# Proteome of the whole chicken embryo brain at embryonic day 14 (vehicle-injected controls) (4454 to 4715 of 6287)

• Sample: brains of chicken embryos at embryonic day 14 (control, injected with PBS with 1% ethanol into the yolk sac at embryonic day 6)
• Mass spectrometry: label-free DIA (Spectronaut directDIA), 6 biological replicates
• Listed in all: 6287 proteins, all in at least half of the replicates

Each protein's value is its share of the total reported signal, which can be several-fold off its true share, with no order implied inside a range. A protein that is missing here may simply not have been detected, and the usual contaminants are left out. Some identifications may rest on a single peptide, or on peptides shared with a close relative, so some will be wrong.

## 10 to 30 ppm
• A0A8V0WZD0 GDP-D-glucose phosphorylase 1
• A0A8V0X6A1 Ubiquitin conjugating enzyme E2 E2
• A0A8V0X8T6 Catenin delta 2
• A0A8V0XM72 RNA-directed DNA polymerase
• A0A8V0YRE5 CRAL-TRIO domain-containing protein
• A0A8V0ZC68 Uncharacterized protein
• A0A8V0ZCF9 Synaptojanin 2 binding protein
• A0A8V0ZG55 Acyl-coenzyme A thioesterase 1
• A0A8V0ZYU1 Sperm surface protein Sp17
• A0A8V1A1B4 Sodium voltage-gated channel beta subunit 2
• A0A8V1ANK8 Esterase OVCA2
• ABCA3 ATP binding cassette subfamily A member 3
• ADAM22 ADAM metallopeptidase domain 22
• ADGRB3 Adhesion G protein-coupled receptor B3
• ANAPC4 Anaphase-promoting complex subunit 4
• ANKRD13D Ankyrin repeat domain 13D
• APAF1 Apoptotic protease-activating factor 1
• ARHGEF4 Rho guanine nucleotide exchange factor 4
• ARIH2 RBR-type E3 ubiquitin transferase
• ATPAF1 ATP synthase mitochondrial F1 complex assembly factor 1
• BBOX1 gamma-butyrobetaine dioxygenase
• BCAP29 Endoplasmic reticulum transmembrane protein
• BCHE Carboxylic ester hydrolase
• BOLA3 BolA-like protein 3
• BORCS6 BLOC-1 related complex subunit 6
• BRAF non-specific serine/threonine protein kinase
• BTBD17 BTB domain containing 17
• CA13 Carbonic anhydrase
• CACNB2 Voltage-dependent L-type calcium channel subunit beta-2
• CARHSP1 Calcium regulated heat stable protein 1
• CAST Calpastatin
• CBFB Core-binding factor beta subunit
• CBLL1 E3 ubiquitin-protein ligase Hakai
• CBLN3 Cerebellin 3
• CCDC51 Coiled-coil domain-containing protein 51
• CCNY Cyclin Y
• CD200 CD200 molecule
• CD34 CD34 molecule
• CD59 CD59 molecule
• CDC23 Cell division cycle 23
• CDC37L1 Cell division cycle 37 like 1
• CDK18 Cyclin dependent kinase 18
• CES1L2 Carboxylic ester hydrolase
• CHCHD10 Coiled-coil-helix-coiled-coil-helix domain containing 10
• CHGB Chromogranin B
• CIZ1 CDKN1A interacting zinc finger protein 1
• CLCN4 Chloride channel protein
• CLCN7 Chloride channel protein
• CMTR1 Cap-specific mRNA (nucleoside-2'-O-)-methyltransferase 1
• CNIH2 Protein cornichon homolog 2
• CNOT7 CCR4-NOT transcription complex subunit 7
• COG1 Conserved oligomeric Golgi complex subunit 1
• COX17 COX17, cytochrome c oxidase copper chaperone
• CTR9 CTR9 homolog, Paf1/RNA polymerase II complex component
• CWC25 CWC25 spliceosome associated protein homolog
• CWC27 CWC27 spliceosome associated cyclophilin
• D2HGDH D-2-hydroxyglutarate dehydrogenase
• DCUN1D5 DCN1-like protein
• DDX41 RNA helicase
• DGCR8 DGCR8, microprocessor complex subunit
• DHODH Dihydroorotate dehydrogenase (quinone), mitochondrial
• DHTKD1 Dehydrogenase E1 and transketolase domain containing 1
• DIP2A Disco interacting protein 2 homolog A
• DKK3 Dickkopf-related protein 3
• DNAAF10 Dynein axonemal assembly factor 10
• DOC2B Double C2 domain beta
• DOP1B DOP1 leucine zipper like protein B
• DOPEY2 DOP1 leucine zipper like protein A
• DPP8 Dipeptidyl peptidase 8
• DRAXIN Draxin
• DTWD1 tRNA-uridine aminocarboxypropyltransferase
• DUSP19 Dual specificity phosphatase 19
• DYM Dymeclin
• EBAG9 Estrogen receptor binding site associated, antigen, 9
• ECHDC1 Ethylmalonyl-CoA decarboxylase
• ENTPD5 Ectonucleoside triphosphate diphosphohydrolase 5
• EP400 E1A binding protein p400
• EPB41L5 Erythrocyte membrane protein band 4.1 like 5
• EXOSC9 Exosome complex component RRP45
• F12 HGF activator
• FAM151BL Family with sequence similarity 151 member B
• FAM167A Family with sequence similarity 167 member A
• FAM21C Family with sequence similarity 21 member C
• FAM45A Family with sequence similarity 45 member A
• FBXO42 F-box protein 42
• FBXW11 F-box and WD repeat domain containing 11
• FGGY FGGY carbohydrate kinase domain containing
• FHIT Bis(5'-adenosyl)-triphosphatase
• FLRT3 Leucine-rich repeat transmembrane protein FLRT3
• FMN2 Formin 2
• FOXRED1 FAD dependent oxidoreductase domain containing 1
• GALC Galactocerebrosidase
• GDPD4 Glycerophosphodiester phosphodiesterase domain containing 4
• GEMIN4 Gem nuclear organelle associated protein 4
• GLIPR2 GLI pathogenesis related 2
• GLRX2 Glutaredoxin 2
• GOLGA3 Golgin A3
• GPR107 G protein-coupled receptor 107
• GRIK2 Glutamate receptor
• HDDC2 5'-deoxynucleotidase HDDC2
• HEATR5B HEAT repeat containing 5B
• HECTD3 HECT domain E3 ubiquitin protein ligase 3
• HECW1 HECT-type E3 ubiquitin transferase
• HEXIM1 HEXIM P-TEFb complex subunit 1
• HPCA Hippocalcin
• HSPB8 Heat shock protein beta-8
• HTT Huntingtin
• IFT122 Intraflagellar transport 122
• IL6ST Interleukin 6 signal transducer
• INTS11 Integrator complex subunit 11
• INTS4 Integrator complex subunit 4
• INTS7 Integrator complex subunit 7
• KAZN Kazrin, periplakin interacting protein
• KCMF1 E3 ubiquitin-protein ligase KCMF1
• KLHL18 Kelch like family member 18
• KPNA2 Importin subunit alpha
• KRT75L2 IF rod domain-containing protein
• LACTB Lactamase beta
• LARP4 La ribonucleoprotein domain family member 4
• LARP6 La ribonucleoprotein 6, translational regulator
• LARP7 La-related protein 7
• LDB1 LIM domain-binding protein 1
• LNPEP Leucyl and cystinyl aminopeptidase
• LOC101749287 Uncharacterized protein
• LOC107049895 LETM1 domain containing 1
• LOC107055505 RBP2 ligase
• LOC121106941 Estradiol 17-beta-dehydrogenase 8
• LOC415664 C-factor
• LOC420860 Transmembrane protein 14C
• LOC776992 Uridine-cytidine kinase
• LRCH1 Leucine rich repeats and calponin homology domain containing 1
• LRRTM4 Leucine rich repeat transmembrane neuronal 4
• LSM5 U6 snRNA-associated Sm-like protein LSm5
• LYPD1 LY6/PLAUR domain containing 1
• LYPLAL1 palmitoyl-protein hydrolase
• LYST Lysosomal trafficking regulator
• MAP4K5 Mitogen-activated protein kinase kinase kinase kinase 5
• MAPKAPK2 non-specific serine/threonine protein kinase
• MED1 Mediator of RNA polymerase II transcription subunit 1
• MED18 Mediator of RNA polymerase II transcription subunit 18
• MED22 Mediator of RNA polymerase II transcription subunit 22
• MFSD4B Major facilitator superfamily domain containing 4B
• MID1 RING-type E3 ubiquitin transferase
• MKLN1 Muskelin 1
• MKRN2 RING-type E3 ubiquitin transferase
• MLF2 Myeloid leukemia factor 2
• MPP5 Protein PALS1
• MRGBP MRG domain binding protein
• MSH3 MutS homolog 3
• MT4 Metallothionein
• MTPAP Mitochondrial poly(A) polymerase
• MTX3 Metaxin
• NDUFAF1 Complex I intermediate-associated protein 30, mitochondrial
• NELL1 Neural EGFL like 1
• NENF Uncharacterized protein
• NETO2 Neuropilin and tolloid like 2
• NHLRC3 NHL repeat containing 3
• NLE1 Notchless protein homolog 1
• NR2C2 Nuclear receptor subfamily 2 group C member 2
• NR2F1 Nuclear receptor subfamily 2 group F member 1
• NSG1 Neuronal vesicle trafficking-associated protein 1
• NT5E 5'-nucleotidase
• NUDT7 Nudix hydrolase 7
• NUP43 Nucleoporin 43
• NUP58 Nucleoporin 58
• OSBPL11 Oxysterol-binding protein
• PABPC4 Polyadenylate-binding protein
• PAK6 non-specific serine/threonine protein kinase
• PANK4 4'-phosphopantetheine phosphatase
• PBX3 PBX homeobox 3
• PBXIP1 PBX homeobox interacting protein 1
• PDLIM1 PDZ and LIM domain 1
• PGR2/3 Tandem PRG2/PRG3 pair
• PHAF1 Phagosome assembly factor 1
• PIAS1 Protein inhibitor of activated STAT 1
• PLA2G6 phospholipase A2
• PLIN2 Perilipin
• PLOD2 procollagen-lysine 5-dioxygenase
• PNPT1 polyribonucleotide nucleotidyltransferase
• POLA2 DNA polymerase alpha subunit B
• PPIL3 Peptidyl-prolyl cis-trans isomerase-like 3
• PQLC2L Lysosomal amino acid transporter 1 homolog
• PTPRT protein-tyrosine-phosphatase
• PXN Paxillin
• QRICH1 Glutamine rich 1
• RAB43 RAB43, member RAS onco family
• RAI14 Retinoic acid induced 14
• RASA4B RAS p21 protein activator 4B
• RBBP6 RB binding protein 6, ubiquitin ligase
• RBKS Ribokinase
• RBM15B RNA binding motif protein 15B
• RBM7 RNA binding motif protein 7
• RCOR1 REST corepressor 1
• REL Proto-oncogene c-Rel
• REQ Zinc finger protein ubi-d4
• RFC3 Replication factor C subunit 3
• RFX3 Regulatory factor X3
• RIHB Midkine
• RIMS4 Regulating synaptic membrane exocytosis 4
• RIOK3 Serine/threonine-protein kinase RIO3
• RNF20 E3 ubiquitin protein ligase
• RRP15 RRP15-like protein
• RWDD4 RWD domain containing 4
• S100A6 Protein S100-A6
• S1PR1 Sphingosine 1-phosphate receptor 1
• SCARF2 Scavenger receptor class F member 2
• SDF2L1 Stromal cell derived factor 2 like 1
• SDF4 45 kDa calcium-binding protein
• SEL1L SEL1L adaptor subunit of ERAD E3 ubiquitin ligase
• SEMA4D Semaphorin 4D
• SERPINF1 Serpin family F member 1
• SLC6A6 Solute carrier family 6 member 6
• SLITRK1 SLIT and NTRK like family member 1
• SMAD5 Mothers against decapentaplegic homolog 5
• SNAP23 Synaptosomal-associated protein
• SP4 Sp4 transcription factor
• SPEN Spen family transcriptional repressor
• SQSTM1 Sequestosome 1
• SSH1 protein-serine/threonine phosphatase
• SSH2 protein-serine/threonine phosphatase
• STAT1 Signal transducer and activator of transcription
• STAT2 Signal transducer and activator of transcription
• STK4 non-specific serine/threonine protein kinase
• SUN2 Sad1 and UNC84 domain containing 2
• SYNE2 Spectrin repeat containing nuclear envelope protein 2
• TAPT1 Transmembrane anterior posterior transformation protein 1 homolog
• TBCEL Tubulin folding cofactor E like
• TCF20 Transcription factor 20
• TEX9 Testis expressed 9
• TFIP11 Tuftelin-interacting protein 11
• THOC3 THO complex 3
• TMEM115 Transmembrane protein 115
• TMEM132E Transmembrane protein 132E
• TNKS1BP1 Tankyrase 1 binding protein 1
• TNS1 Tensin-1
• TOM1 Target of Myb1 membrane trafficking protein
• TOR1A Torsin family 1 member A
• TPH2 Tryptophan hydroxylase 2
• UBE2G2 Ubiquitin conjugating enzyme E2 G2
• UBR5 Ubiquitin protein ligase E3 component n-recognin 5
• USP19 Ubiquitin specific peptidase 19
• VIP VIP peptides
• VPS37C VPS37C subunit of ESCRT-I
• VPS41 Vacuolar protein sorting-associated protein 41 homolog
• VSTM2L V-set and transmembrane domain containing 2 like
• VTG3 Vitellogenin 3
• WAC WW domain containing adaptor with coiled-coil
• WBP4 WW domain-binding protein 4
• WDR20 WD repeat domain 20
• WDR45B WD repeat domain phosphoinositide-interacting protein 3
• WDR89 WD repeat-containing protein 89
• WIZ C2H2-type domain-containing protein
• WWC1 WW and C2 domain containing 1
• YRDC Threonylcarbamoyl-AMP synthase
• YY2 YY2 transcription factor
• ZBTB18 Zinc finger and BTB domain containing 18
• ZC3H13 Zinc finger CCCH-type containing 13
• ZC3H8 Zinc finger CCCH-type containing 8
• ZCCHC6 RNA uridylyltransferase
• ZEB2 Zinc finger E-box binding homeobox 2
• ZFYVE27 Protrudin
• ZNF330 Zinc finger protein 330